# Molybdopterin synthase catalytic subunit (MOCS2), Arabidopsis thaliana

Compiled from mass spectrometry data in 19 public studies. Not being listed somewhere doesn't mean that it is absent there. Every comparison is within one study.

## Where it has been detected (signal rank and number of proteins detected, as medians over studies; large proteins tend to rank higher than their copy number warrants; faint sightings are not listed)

dry seed: no. 870 of 2800 (1 study)
seed: no. 1800 of 7800 (1 study)
root: no. 2600 of 7100 (4 studies, 2200 to 4300)
seedling: no. 2400 of 5400 (7 studies, 1500 to 3600)
shoot: no. 2900 of 6000 (3 studies, 2700 to 3700)
leaf: no. 2300 of 3700 (3 studies, 1900 to 2900)
whole plant: no. 4300 of 7700 (2 studies, 3000 to 5600)

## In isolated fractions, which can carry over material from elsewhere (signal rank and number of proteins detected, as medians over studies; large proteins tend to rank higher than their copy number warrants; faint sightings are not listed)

seed, polysomes: no. 1200 of 6400 (1 study)
seed, monosomes: no. 1600 of 6300 (1 study)

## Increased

Cvi-0 vs Col-0, imbibed seeds, monosomal fraction — seeds of Arabidopsis thaliana accession Cvi-0 vs seeds of Arabidopsis thaliana accession Col-0 — 3.6× (n=3)
Cvi-0 vs Col-0, imbibed seeds, polysomal fraction — seeds of Arabidopsis thaliana accession Cvi-0 vs seeds of Arabidopsis thaliana accession Col-0 — 2.9× (n=3)

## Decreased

72 h white light vs 0 h (etiolated) — whole seedlings of Arabidopsis thaliana Col-0 grown 3 days in the dark — 12× (n=3)
96 h white light vs 0 h (etiolated) — whole seedlings of Arabidopsis thaliana Col-0 grown 3 days in the dark — 12× (n=3)